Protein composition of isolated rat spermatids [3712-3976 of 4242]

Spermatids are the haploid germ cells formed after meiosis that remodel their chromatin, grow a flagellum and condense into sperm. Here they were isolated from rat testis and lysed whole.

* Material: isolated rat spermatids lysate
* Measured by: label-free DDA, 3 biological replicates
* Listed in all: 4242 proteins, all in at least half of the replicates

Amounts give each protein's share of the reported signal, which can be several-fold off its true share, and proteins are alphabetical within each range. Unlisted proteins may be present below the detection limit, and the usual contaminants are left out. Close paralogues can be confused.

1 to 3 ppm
Aaas (Achalasia, adrenocortical insufficiency, alacrimia (Allgrove, triple-A) (Predicted), isoform CRA_a) [D3ZNS8]; Acot1 (Acyl-coenzyme A thioesterase 1) [O88267]; Acox3 (Peroxisomal acyl-coenzyme A oxidase 3) [Q63448]; Acsl4 (Long-chain-fatty-acid--CoA ligase 4) [O35547]; Actr6 (ARP6 actin-related protein 6 homolog) [B2RYQ1]; Adpgk (ADP-dependent glucokinase) [G3V784]; Agk (Acylglycerol kinase) [D3Z9L0]; Akap10 (A-kinase-anchoring protein 10) [F1LNB3]; Akap17a (LOC288526 protein) [B2RYB9]; Ap1s1 (Adaptor protein complex AP-1, sigma 1 (Predicted), isoform CRA_b) [B5DFI3]; Araf (Serine/threonine-protein kinase A-Raf) [P14056]; Arhgap17 (Rho GTPase-activating protein 17) [D4AAV2]; Arid1b (AT-rich interaction domain 1B) [F1LNP1]; Arse (Arylsulfatase E) [Q32KK0]; Ash2l (ASH2-like histone lysine methyltransferase complex subunit) [A0A0G2JT90]; Baiap2l1 (BAR/IMD domain-containing adapter protein 2-like 1) [Q3KR97]; Basp1 (Brain acid soluble protein 1) [Q05175]; Bax (Apoptosis regulator BAX) [G3V8T9]; Becn1 (Beclin-1) [Q91XJ1]; Bod1l1 (Biorientation of chromosomes in cell division 1-like 1) [M0RC54]; Boll (Boule homolog, RNA-binding protein) [A0A0G2K6M1]; Brd4 (Bromodomain-containing 4) [A0A0G2JYV0].
Bri3bp (Bri3 binding protein) [Q5U3Z5]; Capn2 (Calpain-2 catalytic subunit) [Q07009]; Ccdc12 (Coiled-coil domain containing 12 (Predicted), isoform CRA_a) [D4A4Z0]; Cchcr1 (Coiled-coil alpha-helical rod protein 1) [A0A0G2K6P2]; Cd34 (CD34 antigen (Predicted)) [B1PLB1]; Celf2 (CUGBP Elav-like family member 2) [Z4YNP1]; Cenpa (Centromere protein A) [B2RZ23]; Clp1 (Polyribonucleotide 5'-hydroxyl-kinase Clp1) [Q5PQL4]; Cmtr1 (Cap-specific mRNA (nucleoside-2'-O-)-methyltransferase 1) [Q5U2Z5]; Cnot4 (CCR4-NOT transcription complex, subunit 4) [Q498M7]; Col5a2 (Collagen type V alpha 2 chain) [F1LQ00]; Coq5 (2-methoxy-6-polyprenyl-1,4-benzoquinol methylase, mitochondrial) [Q4G064]; Cpsf4 (Cleavage and polyadenylation specificity factor subunit 4) [Q5FVR7]; Creb1 (Cyclic AMP-responsive element-binding protein 1) [P15337]; Crip2 (Cysteine-rich protein 2) [P36201]; Cst13 (Cystatin) [D3ZNB1]; Ctc1 (CST telomere replication complex component 1) [D4A261]; Ctcf (CCCTC-binding factor, isoform CRA_a) [A0A0H2UHP0]; Ctps2 (CTP synthase 2) [Q5U2N0]; Ctr9 (CTR9 homolog, Paf1/RNA polymerase II complex component) [G3V897]; Cyhr1 (Cysteine and histidine-rich protein 1) [A0A0G2K183]; Dab2 (Disabled homolog 2) [O88797].
Dap3 (Death-associated protein 3) [F7EZZ0]; Ddhd2 (DDHD domain containing 2) [D3ZJ91]; Derl1 (Derlin) [F7FNS3]; Dmap1 (DNA methyltransferase 1-associated protein 1) [Q568Y6]; Dnajb13 (DnaJ (Hsp40) related, subfamily B, member 13) [Q5YKV6]; Dpf2 (Double PHD fingers 2) [A0A0G2K948]; Dtna (Dystrobrevin) [D4A772]; Eif3k (Eukaryotic translation initiation factor 3 subunit K) [A0A0G2JU77]; Elavl2 (ELAV-like protein) [A0A1B0GWU2]; Eloa (Elongin-A) [Q63187]; Emc7 (ER membrane protein complex subunit 7) [D3ZQL1]; Emd (Emd protein) [Q6PCU4]; Entpd4 (Ectonucleoside triphosphate diphosphohydrolase 4) [A0A0G2JX61]; Ep400 (E1A-binding protein p400) [A0A0G2JU09]; Epb41 (Erythrocyte membrane protein band 4.1) [A0A0G2K161]; Eps8 (Epidermal growth factor receptor kinase substrate 8) [F1M3L7]; Exd2 (Exdl2 protein) [B2GUW4]; Exoc6 (Exocyst complex component 6) [O54923]; Exoc6b (Exocyst complex component) [A0A0G2JYR1]; Exosc4 (Exosome component 4) [D4A4Y0]; Exosc6 (Exosome component 6) [D3ZW38]; Exosc8 (Exosome component 8) [A0A0G2K5A0].
Fahd1 (Oxaloacetate tautomerase FAHD1, mitochondrial) [Q6AYQ8]; Fam162a (Protein FAM162A) [Q4QQV3]; Fam20b (FAM20B, glycosaminoglycan xylosylkinase) [D3ZUZ4]; Fam210b (Family with sequence similarity 210, member B) [B2RYM8]; Fam49a (Family with sequence similarity 49, member A) [B0BN65]; Fam76b (Family with sequence similarity 76, member B) [D3Z8B9]; Farp1 (FERM, ARHGEF and pleckstrin domain-containing protein 1) [F1LYQ8]; Fbxo36 (F-box only protein 36 (Predicted), isoform CRA_a) [D3Z9E4]; Fhl5 (Four and a half LIM domains protein 5) [Q6AXT1]; Filip1l (Filamin A-interacting protein 1-like) [D4A900]; Flad1 (Flavin adenine dinucleotide synthetase 1) [D4A4P4]; Fndc3b (Fibronectin type III domain-containing 3B) [D4A0W7]; Fnta (Protein farnesyltransferase/geranylgeranyltransferase type-1 subunit alpha) [Q04631]; Fv1 (Friend virus susceptibility 1) [F1LMA5]; Galc (Galactosylceramidase) [A0A0G2QC23]; Gatad2b (GATA zinc finger domain containing 2B) [Q4V8E1]; Gcat (Glycine C-acetyltransferase) [A0A0G2K2Q2]; Gemin2 (Gem-associated protein 2) [Q9QZP1]; Gins4 (DNA replication complex GINS protein SLD5) [G3V8B5]; Gls (Glutaminase kidney isoform, mitochondrial) [P13264]; Gna14 (G protein subunit alpha 14) [Q5EAP4]; Golim4 (Golgi integral membrane protein 4) [A0A0G2K571].
Gpatch11 (G patch domain-containing 11) [F1LV52]; Gprc5a (G protein-coupled receptor, class C, group 5, member A) [A1A5R2]; Grb2 (Growth factor receptor-bound protein 2) [P62994]; Gripap1 (GRIP1-associated protein 1) [Q9JHZ4]; Gsk3b (Glycogen synthase kinase 3 beta, isoform CRA_b) [A0A0G2JSH4]; Gtf2h2 (General transcription factor IIH subunit 2) [A0JN27]; H2afy2 (Core histone macro-H2A) [B1WC28]; Hmgb3 (High mobility group box 3) [B0BN99]; Hnrnph2 (Heterogeneous nuclear ribonucleoprotein H2) [Q6AY09]; Hyls1 (HYLS1, centriolar and ciliogenesis-associated) [F1M147]; Ikbip (Inhibitor of nuclear factor kappa-B kinase-interacting protein) [Q5EAJ6]; Impact (Protein IMPACT) [Q5GFD9]; Incenp (Inner centromere protein) [A0A0G2K0Q6]; Inpp5b (Inositol polyphosphate-5-phosphatase B) [D4A2N2]; Ints2 (Integrator complex subunit 2) [A0A096MJ28]; Ints9 (Integrator complex subunit 9) [F1M365]; Isy1 (Pre-mRNA-splicing factor ISY1 homolog) [Q6AYB3]; Itfg1 (Itfg1 protein) [Q5U355]; Itga5 (Integrin alpha 5 (Mapped)) [A0A0G2K1E2]; Itpr1 (Inositol 1,4,5-trisphosphate receptor type 1) [A0A0A0MY31]; Kank1 (KN motif and ankyrin repeat domains 1) [D4AE58]; Kank2 (KN motif and ankyrin repeat domain-containing protein 2) [D3ZD05].
Kif11 (Kinesin family member 11) [F1MAB8]; Klhl22 (Kelch-like protein 22) [A0A0G2KA06]; Kpna6 (Importin subunit alpha) [A0A0G2JZS1]; Larp4 (La ribonucleoprotein 4) [A0A0G2K8A9]; Letmd1 (LETM1 domain-containing 1) [G3V996]; Lgals7 (Galectin) [F8WG95]; LOC100361838 (Small nuclear ribonucleoprotein E) [D3ZSP1]; LOC100363125 (Histone H2A) [D3ZXS7]; LOC100910130 (Family with sequence similarity 50, member A) [G3V9M8]; Lpgat1 (Lysophosphatidylglycerol acyltransferase 1) [F1LTX8]; Lsm14a (LSM14A mRNA-processing body assembly factor) [A0A0G2JUK2]; Lsm2 (LSM2 homolog, U6 small nuclear RNA and mRNA degradation-associated) [A0A0G2K8Q7]; Lyn (Tyrosine-protein kinase Lyn) [Q07014]; Magoh (Protein mago nashi homolog) [Q27W02]; Man1a2 (alpha-1,2-Mannosidase) [D3ZR49]; Map4k4 (Mitogen-activated protein kinase kinase kinase kinase 4) [A0A0G2K7W4]; Mavs (Mitochondrial antiviral-signaling protein) [Q66HG9]; Mbd3 (Mbd3 protein) [B2RZ64]; Med1 (Mediator complex subunit 1) [D3ZRN2]; Mgat2 (Alpha-1,6-mannosyl-glycoprotein 2-beta-N-acetylglucosaminyltransferase) [Q09326]; Mob3a (MOB kinase activator 3A) [B5DEX8]; Morf4l1 (Mortality factor 4-like protein 1) [Q6AYU1].
Mre11a (MRE11 homolog A, double strand break repair nuclease) [G3V781]; mrpl11 (Mitochondrial ribosomal protein L11) [A0A0G2JYU2]; Mrpl14 (Large ribosomal subunit protein uL14m) [Q7M0E7]; Mrpl17 (Large ribosomal subunit protein bL17m) [Q6PDW6]; Mrpl18 (Mitochondrial ribosomal protein L18) [B2RZ57]; Mrpl4 (Mitochondrial ribosomal protein L4) [D4A131]; Mrpl41 (Large ribosomal subunit protein mL41) [Q5BJX1]; Mrpl46 (Large ribosomal subunit protein mL46) [Q5RK00]; Mrpl50 (Mitochondrial ribosomal protein L50) [D3ZYL4]; Mrps21 (Mitochondrial ribosomal protein S21) [B2RYT0]; Mrps26 (Small ribosomal subunit protein mS26) [Q9EPJ3]; Msi1 (RNA-binding protein Musashi homolog 1) [Q8K3P4]; Nadk2 (NAD kinase 2, mitochondrial) [A0A096MKG5]; Naf1 (H/ACA ribonucleoprotein complex non-core subunit NAF1) [A0A0G2K5K8]; Ncbp3 (Nuclear cap-binding subunit 3) [D3ZXL5]; Ncoa2 (Nuclear receptor coactivator 2) [F1MA61]; Nelfb (Negative elongation factor complex member B) [D4ACV0]; Nenf (Neudesin) [Q6IUR5]; Nfia (Nuclear factor 1 A-type) [P09414]; Nfxl1 (Nuclear transcription factor, X-box-binding-like 1) [F1LNF3]; Nle1 (Nle1 protein) [B2GV82]; Nop9 (NOP9 nucleolar protein) [D3ZKI9].
Nudt14 (Nudix (Nucleoside diphosphate linked moiety X)-type motif 14 (Predicted)) [D4A1D4]; Nup43 (LOC683983 protein) [B0BNB5]; Nupr2 (Nuclear protein 2, transcriptional regulator) [D3ZTS1]; Ogt (O-linked N-acetylglucosamine (GlcNAc) transferase (UDP-N-acetylglucosamine:polypeptide-N-acetylglucosaminyl transferase), isoform CRA_a) [A0A0G2K3V4]; Orc2 (Origin recognition complex subunit 2) [Q75PQ8]; Orc3 (Origin recognition complex subunit 3) [A0A0G2K0G7]; Ostf1 (Osteoclast-stimulating factor 1) [Q6P686]; Papss1 (3'-phosphoadenosine 5'-phosphosulfate synthase 1) [A0A0G2K0L0]; Pde12 (2',5'-phosphodiesterase 12) [Q6AXQ5]; Pdlim3 (PDZ and LIM domain 3, isoform CRA_a) [A0A0G2JSM3]; Pef1 (Peflin) [Q641Z8]; Pfn2 (Profilin) [D3ZDU5]; Phf8 (PHD finger protein 8) [D4AD31]; Pip4k2c (Phosphatidylinositol 5-phosphate 4-kinase type-2 gamma) [G3V9W5]; Pkib (cAMP-dependent protein kinase inhibitor beta) [P27775]; Plcg1 (Phosphoinositide phospholipase C) [G3V845]; Pld3 (5'-3' exonuclease PLD3) [Q5FVH2]; Plod3 (Multifunctional procollagen lysine hydroxylase and glycosyltransferase LH3) [Q5U367]; Polr1d (RCG42593, isoform CRA_a) [Q4G058]; Polr2i (DNA-directed RNA polymerase subunit) [D4A531]; Polr2j (Polymerase (RNA) II (DNA directed) polypeptide J (Predicted)) [D3ZQI0]; Pomgnt1 (Protein O-linked-mannose beta-1,2-N-acetylglucosaminyltransferase 1) [Q5XIN7].
Pop1 (POP1 homolog, ribonuclease P/MRP subunit) [A0A0G2K4R5]; Ppan (Peter pan homolog (Drosophila)) [Q5FVQ2]; Ppp1r12b (Protein phosphatase 1 regulatory subunit) [D3ZIC4]; Ppp1r9b (Neurabin-2) [O35274]; Prkar2b (cAMP-dependent protein kinase type II-beta regulatory subunit) [P12369]; Prpf38a (PRP38 pre-mRNA processing factor 38 (Yeast) domain containing A (Predicted), isoform CRA_b) [D3ZGL5]; Prr27 (Proline-rich 27) [D3ZPI2]; Prrc2b (Proline-rich coiled-coil 2B) [D3ZZ51]; Psmg1 (Down syndrome critical region homolog 2 (Human) (Predicted), isoform CRA_b) [D4AAH6]; PVR (Poliovirus receptor) [Q5U334]; Rab3a (Ras-related protein Rab-3A) [P63012]; Ranbp9 (RAN-binding protein 9) [F1LVV3]; Rap1b (Ras-related protein Rap-1b) [Q62636]; Rbbp5 (RB-binding protein 5, histone lysine methyltransferase complex subunit) [D3ZC01]; Rbm44 (RNA-binding protein 44) [R9PXX2]; Rdh14 (Retinol dehydrogenase 14 (all-trans/9-cis/11-cis)) [D3ZUY0]; Renbp (N-acylglucosamine 2-epimerase) [P51607]; RGD1309079 (Similar to Ab2-095) [A0A0G2K1M5]; RGD1560203 (Ferritin) [D3ZIZ8]; RGD1562161 (RGD1562161 protein) [B2GUW9]; RGD1562229 (Similar to human chromosome 2 open reading frame 73) [D4A4P5]; Rock1 (Rho-associated protein kinase) [D3ZN37].
Rpl27a (Large ribosomal subunit protein uL15) [P18445]; Rpl39l (LOC497860 protein) [Q3ZB89]; Rpp30 (Ribonuclease P/MRP subunit p30) [D3ZU51]; Rps12l7 (40S ribosomal protein S12) [D3ZEB8]; Rps29 (Small ribosomal subunit protein uS14) [P62275]; Rrp1b (Ribosomal RNA-processing 1B) [D3ZY39]; Rrp9 (RNA, U3 small nucleolar interacting protein 2 (Predicted), isoform CRA_a) [B0BND5]; Sap130 (Sin3A-associated protein 130) [D3ZLP9]; Sde2 (Protein SDE2 homolog) [A0A0G2KA69]; Sec13 (Protein SEC13 homolog) [Q5XFW8]; Sec24d (Sec24d protein) [A0A0G2QC63]; Sep15 (Selenoprotein 15) [A0A0G2KAY8]; Sfswap (Splicing factor, suppressor of white-apricot homolog) [A0A0G2JZ87]; Slc25a32 (Slc25a32 protein) [B2GV53]; Slc33a1 (Acetyl-coenzyme A transporter 1) [Q6AYY8]; Slc37a2 (Solute carrier family 37 member 2) [A0A096MJU4]; Smad4 (Mothers against decapentaplegic homolog 4) [O70437]; Smarcd2 (SWI/SNF-related matrix-associated actin-dependent regulator of chromatin subfamily D member 2) [O54772]; Smc6 (SMC6 structural maintenance of chromosomes 6-like 1 (Yeast) (Predicted)) [D4AB26]; Smndc1 (Survival of motor neuron-related-splicing factor 30) [Q4QQU6]; Smptb (Polypyrimidine tract-binding protein) [Q80XZ1]; Snap23 (Synaptosomal-associated protein) [M0R4V3].
Stam2 (Signal transducing adapter molecule 2) [Q5XHY7]; Stx4 (Syntaxin-4) [Q08850]; Stxbp6 (Syntaxin-binding protein 6) [D3ZCI5]; Sugp1 (SURP and G-patch domain-containing protein 1) [Q68FU8]; Supt4h1 (Transcription elongation factor SPT4) [B5DEM7]; Syncrip (Heterogeneous nuclear ribonucleoprotein Q) [M0R735]; Syne3 (Spectrin repeat-containing, nuclear envelope family member 3) [A0A0G2K4T9]; Taf5l (Taf5l protein) [B1H284]; Tbp (TATA box binding protein) [Q66HB1]; Tcfl5 (Transcription factor-like 5) [A0A0G2JYQ8]; Tctex1d2 (RCG52991, isoform CRA_a) [D4ADI6]; Thoc2 (THO complex 2) [A0A0G2K8V3]; Timm21 (Mitochondrial import inner membrane translocase subunit Tim21) [Q5U2X7]; Tle3 (Transducin-like enhancer protein 3) [Q9JIT3]; Tmco2 (Transmembrane and coiled-coil domains 2) [D4A4E7]; Tmem214 (Transmembrane protein 214) [A1L1L2]; Tmem5 (Transmembrane protein 5) [F7EM09]; Tomm20 (Mitochondrial import receptor subunit TOM20 homolog) [Q62760]; Tp53bp1 (Tumor protein p53-binding protein 1) [F1M842]; Tpd52l2 (Tumor protein D54) [Q6PCT3]; Tpst1 (Protein-tyrosine sulfotransferase 1) [Q6AYS9]; Ttc30a2 (Tetratricopeptide repeat protein 30A2) [T30A2_RAT].
Ubac1 (Ubiquitin-associated domain-containing protein 1) [Q5XIR9]; Ube2e3 (Ubiquitin-conjugating enzyme E2E 3) [A0A0G2K964]; Unc119 (Protein unc-119 homolog A) [Q62885]; Uqcr10 (Uncharacterized protein) [A0A0G2K8Q8]; Usmg5 (Up-regulated during skeletal muscle growth protein 5) [USMG5_RAT]; Usp11 (Ubiquitin carboxyl-terminal hydrolase 11) [Q5D006]; Usp3 (Ubiquitinyl hydrolase 1) [D4A4F6]; Usp46 (Ubiquitin carboxyl-terminal hydrolase 46) [A0A0G2K2V1]; Vamp4 (Vesicle-associated membrane protein 4) [A0A096MJ99]; Vps25 (Vacuolar protein-sorting-associated protein 25) [P0C0A1]; Washc1 (WASH complex subunit 1) [B2RYF7]; Washc2c (WASH complex subunit 2C) [F1LPG9]; Xrcc5 (X-ray repair cross-complementing protein 5) [G3V817]; Xrn1 (5'-3' exoribonuclease 1) [D4ABN8]; Yars2 (Tyrosine--tRNA ligase, mitochondrial) [Q5I0L3]; Yipf5 (Ac2-256) [Q7TPI8]; Yod1 (Ubiquitin thioesterase OTU1) [Q32Q05]; Yy1 (Transcription factor YY1) [Q8CHJ4]; Zfp362 (Similar to Cas-associated zinc finger protein (Predicted), isoform CRA_b) [D4A633]; Zfp94 (Zinc finger protein 94) [A0A0G2K4M5]; Zmiz2 (Similar to D11Bwg0280e protein, isoform CRA_c) [G3V9C9]; Zmynd8 (Zinc finger, MYND-type-containing 8) [A0A0G2K9F7].
Zranb2 (Zinc finger Ran-binding domain-containing protein 2) [A0A0H2UHZ4].